## BAG3, BAG cochaperone 3 in Sus scrofa

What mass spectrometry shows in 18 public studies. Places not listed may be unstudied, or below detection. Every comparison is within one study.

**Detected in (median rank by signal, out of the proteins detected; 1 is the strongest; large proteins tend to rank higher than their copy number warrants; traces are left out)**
  skeletal muscle  no. 72 of 780 (1 study)
  fermented sausage (Sus scrofa with Lactococcus lactis)  no. 180 of 1900 (1 study)
  longissimus dorsi muscle  no. 380 of 5100 (1 study)
  skeletal muscle  no. 320 of 1900 (2 studies, 230 to 420)
  heart left ventricle  no. 370 of 2400 (2 studies, 270 to 470)
  left atrium  no. 760 of 5200 (1 study)
  right ventricle  no. 750 of 5000 (1 study)
  left ventricle  no. 780 of 5000 (1 study)
  anterior pituitary cells  no. 910 of 6400 (1 study)
  right atrium  no. 860 of 5200 (1 study)
  endometrium  no. 1000 of 5100 (1 study)
  liver  no. 1600 of 3700 (2 studies, 1300 to 2000)
  lung  no. 1500 of 2800 (2 studies, 640 to 2300)
  lung lower lobe  no. 1900 of 3200 (1 study)
  lung upper lobe  no. 1800 of 2900 (1 study)
  pancreatic ductal organoids  no. 3100 of 8300 (1 study)
  lung  no. 2700 of 6100 (1 study)
  pancreas  no. 3100 of 6500 (2 studies, 3000 to 3100)

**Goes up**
  longissimus dorsi muscle of small-body Lijiang pigs | 6 months vs 0 months old, small-body Lijiang pigs | 2.1x (n=3)